**spoIVA Stage IV sporulation protein A, Bacillus subtilis [P35149]**

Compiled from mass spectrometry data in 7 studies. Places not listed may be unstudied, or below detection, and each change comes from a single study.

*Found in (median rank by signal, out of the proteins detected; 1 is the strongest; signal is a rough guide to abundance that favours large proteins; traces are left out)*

endospores  #11 of 140 (1 study)
spores  #46 of 1500 (2 studies, 25 to 67)
spores and germinating cells  #660 of 1500 (1 study)
cultured cells  #710 of 1700 (2 studies, 15 to 1400)
pellicle biofilm  #1700 of 2500 (1 study)